**Proteome of human stem cell-derived cardiac organoids with a corrected DSP gene, vehicle-treated (rows 1–356 of 3916)**

Human pluripotent stem cells were differentiated into cardiomyocytes and stromal cells and assembled into small contracting heart organoids. The organoids were matured with a metabolic cocktail that activates AMPK (MK8722) and oestrogen-related receptor signalling (DY131). This line carries a CRISPR-corrected version of a desmoplakin (DSP) frameshift that causes cardiomyopathy, and it received only the DMSO vehicle.

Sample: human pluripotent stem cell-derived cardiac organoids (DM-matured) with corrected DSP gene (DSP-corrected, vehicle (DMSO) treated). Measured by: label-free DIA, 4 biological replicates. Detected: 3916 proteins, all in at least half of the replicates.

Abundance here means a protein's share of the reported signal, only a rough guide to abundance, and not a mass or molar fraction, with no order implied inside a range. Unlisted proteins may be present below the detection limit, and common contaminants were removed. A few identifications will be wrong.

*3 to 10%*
gene name	protein name
ACTA2/ACTA1/ACTC1/…	Actin, aortic smooth muscle
COL1A1	Collagen alpha-1(I) chain
MYH7	Myosin-7

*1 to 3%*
gene	protein name
ATP5F1A	ATP synthase F(1) complex subunit alpha, mitochondrial
GAPDH	Glyceraldehyde-3-phosphate dehydrogenase
H2AC18/H2AC11/H2AC4/…	Histone H2A type 2-A
H2AZ1/H2AZ2	Histone H2A.Z
H2BC14/H2BC12L/H2BC18/…	Histone H2B type 1-M
H4C1	Histone H4
MYL4	Myosin light chain 4

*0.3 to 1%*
gene	name
ACTB/ACTG1	Actin, cytoplasmic 1
ACTN2	Alpha-actinin-2
ALDOA	Fructose-bisphosphate aldolase A
ATP5F1B	ATP synthase F(1) complex subunit beta, mitochondrial
COL1A2	Collagen alpha-2(I) chain
CSRP3	Cysteine and glycine-rich protein 3
EEF1A1/EEF1A1P5	Elongation factor 1-alpha 1
EEF1A2	Elongation factor 1-alpha 2
H3-7/H3-3A/H3C1/…	Histone H3-7
HNRNPA2B1	Heterogeneous nuclear ribonucleoproteins A2/B1
HSPB1	Heat shock protein beta-1
MDH1	Malate dehydrogenase, cytoplasmic
MDH2	Malate dehydrogenase, mitochondrial
MYH6	Myosin-6
MYL2	Myosin regulatory light chain 2, ventricular/cardiac muscle isoform
PFN1	Profilin-1
PGAM1	Phosphoglycerate mutase 1
PPIA	Peptidyl-prolyl cis-trans isomerase A
PRDX1	Peroxiredoxin-1
PRDX2	Peroxiredoxin-2
PRDX3	Thioredoxin-dependent peroxide reductase, mitochondrial
SLC25A3	Solute carrier family 25 member 3
SLC25A5	ADP/ATP translocase 2
TPI1	Triosephosphate isomerase
TPM1	Tropomyosin alpha-1 chain
TUBA4A/TUBA1B/TUBA1A/…	Tubulin alpha-4A chain
TUBB/TUBB4B/TUBB4A	Tubulin beta chain
UBB/UBC/RPS27A/…	Polyubiquitin-B
YWHAE	14-3-3 protein epsilon

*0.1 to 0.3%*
gene	description
ACO2	Aconitate hydratase, mitochondrial
AK1	Adenylate kinase isoenzyme 1
ANXA6	Annexin A6
ATP1A1	Sodium/potassium-transporting ATPase subunit alpha-1
ATP1B1	Sodium/potassium-transporting ATPase subunit beta-1
ATP5F1C	ATP synthase F(1) complex subunit gamma, mitochondrial
ATP5MF	ATP synthase F(0) complex subunit f, mitochondrial
ATP5MG	ATP synthase F(0) complex subunit g, mitochondrial
ATP5PD	ATP synthase peripheral stalk subunit d, mitochondrial
BASP1	Brain acid soluble protein 1
CALR	Calreticulin
CANX	Calnexin
CKM	Creatine kinase M-type
COL18A1	Collagen alpha-1(XVIII) chain
COL5A2	Collagen alpha-2(V) chain
COX4I1	Cytochrome c oxidase subunit 4 isoform 1, mitochondrial
CRIP2	Cysteine-rich protein 2
CRYAB	Alpha-crystallin B chain
CS	Citrate synthase, mitochondrial
CUTA	Protein CutA
CYCS	Cytochrome c
DYNC1H1	Cytoplasmic dynein 1 heavy chain 1
DYSF	Dysferlin
ENO1	Alpha-enolase
ENO3	Beta-enolase
EZR/RDX/MSN	Ezrin
FABP3	Fatty acid-binding protein, heart
FBN2	Fibrillin-2
FH	Fumarate hydratase, mitochondrial
FHL2	Four and a half LIM domains protein 2
FLNC	Filamin-C
GOT1	Aspartate aminotransferase, cytoplasmic
GOT2	Aspartate aminotransferase, mitochondrial
GPI	Glucose-6-phosphate isomerase
GSN	Gelsolin
GSTP1	Glutathione S-transferase P
H1-1/H1-3/H1-4/…	Histone H1.1
H1-3/H1-4/H1-2	Histone H1.3
HADHA	Trifunctional enzyme subunit alpha, mitochondrial
HK1	Hexokinase-1
HNRNPA1	Heterogeneous nuclear ribonucleoprotein A1
HNRNPA3	Heterogeneous nuclear ribonucleoprotein A3
HNRNPD	Heterogeneous nuclear ribonucleoprotein D0
HNRNPK	Heterogeneous nuclear ribonucleoprotein K
HNRNPU	Heterogeneous nuclear ribonucleoprotein U
HSP90AA1	Heat shock protein HSP 90-alpha
HSP90AB1	Heat shock protein HSP 90-beta
HSP90B1	Endoplasmin
HSPA1B/HSPA1A/HSPA1L	Heat shock 70 kDa protein 1B
HSPA5	Endoplasmic reticulum chaperone BiP
HSPA7/HSPA6	Putative heat shock 70 kDa protein 7
HSPA8	Heat shock cognate 71 kDa protein
HSPA9	Stress-70 protein, mitochondrial
HSPB7	Heat shock protein beta-7
HSPD1	60 kDa heat shock protein, mitochondrial
HSPE1	10 kDa heat shock protein, mitochondrial
IDH2	Isocitrate dehydrogenase [NADP], mitochondrial
KRT8	Keratin, type II cytoskeletal 8
LAMC1	Laminin subunit gamma-1
LDB3	LIM domain-binding protein 3
LDHB	L-lactate dehydrogenase B chain
MB	Myoglobin
MGST3	Glutathione S-transferase 3, mitochondrial
MIF	Macrophage migration inhibitory factor
MYBPC3	Myosin-binding protein C, cardiac-type
MYH13	Myosin-13
MYL7	Myosin regulatory light chain 2, atrial isoform
NID1	Nidogen-1
NID2	Nidogen-2
NSDHL	Sterol-4-alpha-carboxylate 3-dehydrogenase, decarboxylating
NUP93	Nuclear pore complex protein Nup93
PCBP1	Poly(rC)-binding protein 1
PDIA3	Protein disulfide-isomerase A3
PDLIM1	PDZ and LIM domain protein 1
PEBP1	Phosphatidylethanolamine-binding protein 1
PGK1	Phosphoglycerate kinase 1
PKM	Pyruvate kinase PKM
PRDX5	Peroxiredoxin-5, mitochondrial
PRDX6	Peroxiredoxin-6
RPL14	Large ribosomal subunit protein eL14
SLC25A6	ADP/ATP translocase 3
SOD2	Superoxide dismutase [Mn], mitochondrial
SORBS2	Sorbin and SH3 domain-containing protein 2
STMN1	Stathmin
SUPT5H	Transcription elongation factor SPT5
TGM2	Protein-glutamine gamma-glutamyltransferase 2
TNNC1	Troponin C, slow skeletal and cardiac muscles
TNNI1	Troponin I, slow skeletal muscle
TNNT2	Troponin T, cardiac muscle
TRIM28	Transcription intermediary factor 1-beta
TTN	Titin
TUBB3	Tubulin beta-3 chain
TUBB4A	Tubulin beta-4A chain
TUFM	Elongation factor Tu, mitochondrial
UQCRC1	Cytochrome b-c1 complex subunit 1, mitochondrial
VCAN	Versican core protein
VDAC1	Non-selective voltage-gated ion channel VDAC1
VDAC2	Non-selective voltage-gated ion channel VDAC2
VDAC3	Non-selective voltage-gated ion channel VDAC3
VIM	Vimentin
YWHAZ	14-3-3 protein zeta/delta

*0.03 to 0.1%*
gene name	protein name
ACADM	Medium-chain specific acyl-CoA dehydrogenase, mitochondrial
ACAT1	Acetyl-CoA acetyltransferase, mitochondrial
ACOT1/ACOT2	Acyl-coenzyme A thioesterase 1
ACTL6A	Actin-like protein 6A
ACTN1	Alpha-actinin-1
ACTN4	Alpha-actinin-4
ACTR3	Actin-related protein 3
ADH5	Alcohol dehydrogenase class-3
ADPRHL1	Inactive ADP-ribosyltransferase ARH2
AHCY	Adenosylhomocysteinase
AHNAK	Neuroblast differentiation-associated protein AHNAK
AIFM1	Apoptosis-inducing factor 1, mitochondrial
AK3	GTP:AMP phosphotransferase AK3, mitochondrial
AKR1A1	Aldo-keto reductase family 1 member A1
AKR1B1	Aldo-keto reductase family 1 member B1
ALDH4A1	Delta-1-pyrroline-5-carboxylate dehydrogenase, mitochondrial
ALDOC	Fructose-bisphosphate aldolase C
ANP32CP/ANP32A	Putative uncharacterized protein ANP32CP
ANXA2/ANXA2P2	Annexin A2
ANXA5	Annexin A5
AP2A2	AP-2 complex subunit alpha-2
APEX1	DNA repair nuclease/redox regulator APEX1
APOBEC2	C->U-editing enzyme APOBEC-2
APOE	Apolipoprotein E
ARF3/ARF1	ADP-ribosylation factor 3
ARHGAP1	Rho GTPase-activating protein 1
ARL6IP5	PRA1 family protein 3
ATP2A2	Sarcoplasmic/endoplasmic reticulum calcium ATPase 2
ATP5F1D	ATP synthase F(1) complex subunit delta, mitochondrial
ATP5ME	ATP synthase F(0) complex subunit e, mitochondrial
ATP5PB	ATP synthase peripheral stalk subunit b, mitochondrial
ATP5PO	ATP synthase peripheral stalk subunit OSCP, mitochondrial
BANF1	Barrier-to-autointegration factor
BGN	Biglycan
BSG	Basigin
CALM2/CALM3/CALM1	Calmodulin-2
CALU	Calumenin
CCT8	T-complex protein 1 subunit theta
CDH2	Cadherin-2
CIRBP	Cold-inducible RNA-binding protein
CISD1	CDGSH iron-sulfur domain-containing protein 1
CKAP4	Cytoskeleton-associated protein 4
CKB	Creatine kinase B-type
CLIC1	Chloride intracellular channel protein 1
CLU	Clusterin
COL3A1	Collagen alpha-1(III) chain
COL4A1/COL4A5	Collagen alpha-1(IV) chain
COL4A2	Collagen alpha-2(IV) chain
COX5A	Cytochrome c oxidase subunit 5A, mitochondrial
COX5B	Cytochrome c oxidase subunit 5B, mitochondrial
COX6B1	Cytochrome c oxidase subunit 6B1
COX7A2	Cytochrome c oxidase subunit 7A2, mitochondrial
CRIP1	Cysteine-rich protein 1
CTSB	Cathepsin B
CYB5R3	NADH-cytochrome b5 reductase 3
DDTL/DDT	D-dopachrome decarboxylase-like protein
DDX17	Probable ATP-dependent RNA helicase DDX17
DDX39B/DDX39A	Spliceosome RNA helicase DDX39B
DECR1	2,4-dienoyl-CoA reductase [(3E)-enoyl-CoA-producing], mitochondrial
DES	Desmin
DLAT	Dihydrolipoyllysine-residue acetyltransferase component of pyruvate dehydrogenase complex, mitochondrial
DLD	Dihydrolipoyl dehydrogenase, mitochondrial
DLST	Dihydrolipoyllysine-residue succinyltransferase component of 2-oxoglutarate dehydrogenase complex, mitochondrial
DPYSL2	Dihydropyrimidinase-related protein 2
DPYSL3	Dihydropyrimidinase-related protein 3
DSTN	Destrin
ECH1	Delta(3,5)-Delta(2,4)-dienoyl-CoA isomerase, mitochondrial
ECHS1	Enoyl-CoA hydratase, mitochondrial
EEF1D	Elongation factor 1-delta
EEF1G	Elongation factor 1-gamma
EEF2	Elongation factor 2
EIF3I	Eukaryotic translation initiation factor 3 subunit I
EIF4A1/EIF4A2	Eukaryotic initiation factor 4A-I
EIF5A2/EIF5A/EIF5AL1	Eukaryotic translation initiation factor 5A-2
ETFA	Electron transfer flavoprotein subunit alpha, mitochondrial
ETFB	Electron transfer flavoprotein subunit beta
FKBP1A	Peptidyl-prolyl cis-trans isomerase FKBP1A
FKBP3	Peptidyl-prolyl cis-trans isomerase FKBP3
FUS	RNA-binding protein FUS
GATD3	Glutamine amidotransferase-like class 1 domain-containing protein 3, mitochondrial
GDI2	Rab GDP dissociation inhibitor beta
GYS1	Glycogen [starch] synthase, muscle
H1-0	Histone H1.0
H2AC1/H2AC21/H2AX	Histone H2A type 1-A
H2BC20P/H2BC21/H2BC17/…	Putative histone H2B type 2-C
HADHB	Trifunctional enzyme subunit beta, mitochondrial
HBE1	Hemoglobin subunit epsilon
HMGA1	High mobility group protein HMG-I/HMG-Y
HMGA2	High mobility group protein HMGI-C
HMGB1/HMGB2	High mobility group protein B1
HMGB2	High mobility group protein B2
HNRNPA0	Heterogeneous nuclear ribonucleoprotein A0
HNRNPC	Heterogeneous nuclear ribonucleoproteins C1/C2
HNRNPDL	Heterogeneous nuclear ribonucleoprotein D-like
HNRNPH1	Heterogeneous nuclear ribonucleoprotein H
HNRNPM	Heterogeneous nuclear ribonucleoprotein M
HNRNPR	Heterogeneous nuclear ribonucleoprotein R
HRC	Sarcoplasmic reticulum histidine-rich calcium-binding protein
HSD17B10	3-hydroxyacyl-CoA dehydrogenase type-2
HSPB2	Heat shock protein beta-2
HSPG2	Basement membrane-specific heparan sulfate proteoglycan core protein
IDH3A	Isocitrate dehydrogenase [NAD] subunit alpha, mitochondrial
IMMT	MICOS complex subunit MIC60
ISOC1	Isochorismatase domain-containing protein 1
KPNB1	Importin subunit beta-1
LAMA2	Laminin subunit alpha-2
LDHA	L-lactate dehydrogenase A chain
LMNA	Prelamin-A/C
LMNB1	Lamin-B1
LSS	Lanosterol synthase
MACROH2A1	Core histone macro-H2A.1
MATR3	Matrin-3
MFGE8	Lactadherin
MT-CO2	Cytochrome c oxidase subunit 2
MYH10/MYH14	Myosin-10
MYOM1	Myomesin-1
NAP1L1	Nucleosome assembly protein 1-like 1
NCL	Nucleolin
NDUFA11	NADH dehydrogenase [ubiquinone] 1 alpha subcomplex subunit 11
NDUFA4	Cytochrome c oxidase subunit NDUFA4
NDUFA8	NADH dehydrogenase [ubiquinone] 1 alpha subcomplex subunit 8
NDUFA9	NADH dehydrogenase [ubiquinone] 1 alpha subcomplex subunit 9, mitochondrial
NDUFS1	NADH-ubiquinone oxidoreductase 75 kDa subunit, mitochondrial
NDUFV1	NADH dehydrogenase [ubiquinone] flavoprotein 1, mitochondrial
NDUFV2	NADH dehydrogenase [ubiquinone] flavoprotein 2, mitochondrial
NES	Nestin
NIPSNAP2	Protein NipSnap homolog 2
NME2P1/NME2	Putative nucleoside diphosphate kinase
NNT	NAD(P) transhydrogenase, mitochondrial
NONO	Non-POU domain-containing octamer-binding protein
NPM1	Nucleophosmin
NUDT5	ADP-sugar pyrophosphatase
OGDH	2-oxoglutarate dehydrogenase complex component E1
P4HB	Protein disulfide-isomerase
PCBP2	Poly(rC)-binding protein 2
PDHA1/PDHA2	Pyruvate dehydrogenase E1 component subunit alpha, somatic form, mitochondrial
PDHB	Pyruvate dehydrogenase E1 component subunit beta, mitochondrial
PDIA6	Protein disulfide-isomerase A6
PDLIM3	PDZ and LIM domain protein 3
PDLIM5	PDZ and LIM domain protein 5
PFKM	ATP-dependent 6-phosphofructokinase, muscle type
PFKP	ATP-dependent 6-phosphofructokinase, platelet type
PGAM2	Phosphoglycerate mutase 2
PGM1	Phosphoglucomutase-1
PHB1	Prohibitin 1
PHB2	Prohibitin-2
PKP2	Plakophilin-2
PPIB	Peptidyl-prolyl cis-trans isomerase B
PPP2CA/PPP2CB	Serine/threonine-protein phosphatase 2A catalytic subunit alpha isoform
PPP2R1A	Serine/threonine-protein phosphatase 2A 65 kDa regulatory subunit A alpha isoform
RAB1C/RAB1B	Putative Ras-related protein Rab-1C
RAB6A	Ras-related protein Rab-6A
RACK1	Small ribosomal subunit protein RACK1
RAN	GTP-binding nuclear protein Ran
RPL11	Large ribosomal subunit protein uL5
RPL13	Large ribosomal subunit protein eL13
RPL15	Large ribosomal subunit protein eL15
RPL17	Large ribosomal subunit protein uL22
RPL18	Large ribosomal subunit protein eL18
RPL27A	Large ribosomal subunit protein uL15
RPL30	Large ribosomal subunit protein eL30
RPL31	Large ribosomal subunit protein eL31
RPL4	Large ribosomal subunit protein uL4
RPL6	Large ribosomal subunit protein eL6
RPL7	Large ribosomal subunit protein uL30
RPL7A	Large ribosomal subunit protein eL8
RPL8	Large ribosomal subunit protein uL2
RPLP0	Large ribosomal subunit protein uL10
RPLP2	Large ribosomal subunit protein P2
RPS14	Small ribosomal subunit protein uS11
RPS15A	Small ribosomal subunit protein uS8
RPS2	Small ribosomal subunit protein uS5
RPS20	Small ribosomal subunit protein uS10
RPS24	Small ribosomal subunit protein eS24
RPS25	Small ribosomal subunit protein eS25
RPS26/RPS26P11	Small ribosomal subunit protein eS26
RPS3	Small ribosomal subunit protein uS3
RPS4X/RPS4Y2	Small ribosomal subunit protein eS4, X isoform
RPS6	Small ribosomal subunit protein eS6
RPS7	Small ribosomal subunit protein eS7
RPS8	Small ribosomal subunit protein eS8
RPS9	Small ribosomal subunit protein uS4
RPSA2/RPSA	Small ribosomal subunit protein uS2B
RTN4	Reticulon-4
SCARB2	Lysosome membrane protein 2
SEPTIN7	Septin-7
SERBP1	SERPINE1 mRNA-binding protein 1
SERPINH1	Serpin H1
SETSIP/SET	Protein SETSIP
SFPQ	Splicing factor, proline- and glutamine-rich
SFXN1	Sideroflexin-1
SH3GL1/SH3GL2	Endophilin-A2
SLC8A1	Sodium/calcium exchanger 1
SOD1	Superoxide dismutase [Cu-Zn]
SPTAN1	Spectrin alpha chain, non-erythrocytic 1
SPTBN1	Spectrin beta chain, non-erythrocytic 1
SRP14	Signal recognition particle 14 kDa protein
SRSF1	Serine/arginine-rich splicing factor 1
SRSF7	Serine/arginine-rich splicing factor 7
STIP1	Stress-induced-phosphoprotein 1
SUB1	Activated RNA polymerase II transcriptional coactivator p15
TMPO	Lamina-associated polypeptide 2, isoform alpha
TUBA3E/TUBA3C/TUBA1A/…	Tubulin alpha-3E chain
TXN	Thioredoxin
UBA1	Ubiquitin-like modifier-activating enzyme 1
UGP2	UTP--glucose-1-phosphate uridylyltransferase
UNC45B	Protein unc-45 homolog B
UQCRC2	Cytochrome b-c1 complex subunit 2, mitochondrial
VCL	Vinculin
VCP	Transitional endoplasmic reticulum ATPase
VRK1	Serine/threonine-protein kinase VRK1
WDR1	WD repeat-containing protein 1
XIRP1	Xin actin-binding repeat-containing protein 1
YWHAG	14-3-3 protein gamma
YWHAQ	14-3-3 protein theta
ZNF428	Zinc finger protein 428

Sarcomeric proteins dominate the top of the list: cardiac actin, beta-myosin heavy chain (MYH7, above alpha-myosin MYH6, as in ventricle), the ventricular and fetal-type light chains MYL2 and MYL4, troponin T, alpha-actinin-2 and CSRP3. Glycolytic and mitochondrial energy enzymes, creatine kinase M and heart fatty acid-binding protein are also abundant. The organoids contain fibroblasts and are cast in a collagen-based matrix, so collagen I and vimentin come partly from non-muscle cells or the scaffold.